CHLRE_14g627850v5 (4-hydroxy-tetrahydrodipicolinate reductase) in Chlamydomonas reinhardtii

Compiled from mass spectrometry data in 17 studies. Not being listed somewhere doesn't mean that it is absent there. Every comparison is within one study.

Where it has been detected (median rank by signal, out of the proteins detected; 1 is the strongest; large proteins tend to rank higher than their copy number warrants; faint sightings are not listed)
  cultured cells [no. 1000 of 2700 (15 studies, middle half 830 to 1300)]

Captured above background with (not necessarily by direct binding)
  anti-HA pull-downs from Chlamydomonas reinhardtii cells; HA-tagged uL5 pull-down (chloramphenicol) vs untagged control pull-down: quantified only in uL5 chloramphenicol (n=3)
  anti-HA pull-downs from Chlamydomonas reinhardtii cells; HA-tagged uS3 pull-down (chloramphenicol) vs wild-type untagged control pull-down: quantified only in uS3 chloramphenicol (n=3)
  anti-HA pull-downs of plastid ribosomes (uL5c-HA) from Chlamydomonas reinhardtii CC-1690 cells vs anti-HA pull-downs from Chlamydomonas reinhardtii CC-1690 cells without HA-tagged protein; uL5c-HA pull-down vs untagged control, both at 25 °C: quantified only in L5-HA 25C (n=3)
  anti-HA pull-downs of plastid ribosomes (uL5c-HA) from Chlamydomonas reinhardtii CC-1690 cells vs anti-HA pull-downs from Chlamydomonas reinhardtii CC-1690 cells without HA-tagged protein; uL5c-HA pull-down vs untagged control, both after 15 min at 40 °C: 10× (n=3)
  anti-HA pull-downs of plastid ribosomes (uL5c-HA) from Chlamydomonas reinhardtii CC-1690 cells vs anti-HA pull-downs from Chlamydomonas reinhardtii CC-1690 cells without HA-tagged protein; uL5c-HA pull-down vs untagged control, both after 180 min at 40 °C: 87× (n=3)